## NPC2, NPC intracellular cholesterol transporter 2, Macaca fascicularis [P61918]

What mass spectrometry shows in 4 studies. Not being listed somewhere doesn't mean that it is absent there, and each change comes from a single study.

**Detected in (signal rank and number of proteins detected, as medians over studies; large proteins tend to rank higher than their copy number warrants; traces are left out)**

- sperm; #200 of 1500 (1 study)
- spinal cord; #2100 of 5200 (1 study)
- liver; #2500 of 4300 (1 study)
- cerebral cortex; #3300 of 5300 (1 study)

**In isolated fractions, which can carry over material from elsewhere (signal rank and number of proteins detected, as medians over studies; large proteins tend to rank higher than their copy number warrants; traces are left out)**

- cerebral cortex, synaptosomes; #1700 of 7900 (1 study)